# Lyase, putative (PSPTO_5015), Pseudomonas syringae

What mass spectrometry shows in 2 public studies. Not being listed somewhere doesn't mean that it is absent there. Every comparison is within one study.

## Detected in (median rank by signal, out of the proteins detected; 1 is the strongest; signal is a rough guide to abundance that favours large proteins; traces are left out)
cultured cells; no. 1800 of 2800 (1 study)
leaf (Arabidopsis thaliana with Pseudomonas syringae); no. 3600 of 5400 (1 study)

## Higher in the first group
fleQ deletion vs wild type — Pseudomonas syringae pv. tomato DC3000 cells grown in KB medium — 1.7-fold (n=4)